Canis lupus Peptidylprolyl isomerase (FKBP11) [F1P9T5]

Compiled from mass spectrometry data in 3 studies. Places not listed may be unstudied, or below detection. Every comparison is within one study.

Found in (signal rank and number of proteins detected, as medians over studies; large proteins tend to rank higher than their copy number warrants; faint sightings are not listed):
endothelial colony-forming cells [#1000 of 7200 (1 study)]
MDCK cells (Canis lupus familiaris with Influenza A virus) [#540 of 1300 (1 study)]
SI-6 cells (Canis lupus familiaris with Influenza A virus) [#560 of 1300 (1 study)]

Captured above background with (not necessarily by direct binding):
claudin 11 pull-down vs GFP alone [anti-GFP pull-downs from MDCK-C7 cells expressing tagged human claudins or GFP]: 2.4x (n=4)
claudin 12 pull-down vs GFP alone [anti-GFP pull-downs from MDCK-C7 cells expressing tagged human claudins or GFP]: 2.4x (n=4)
claudin 15 pull-down vs GFP alone [anti-GFP pull-downs from MDCK-C7 cells expressing tagged human claudins or GFP]: 3.2x (n=4)
claudin 18.1 pull-down vs GFP alone [anti-GFP pull-downs from MDCK-C7 cells expressing tagged human claudins or GFP]: 2.6x (n=4); this study has 2 more such comparisons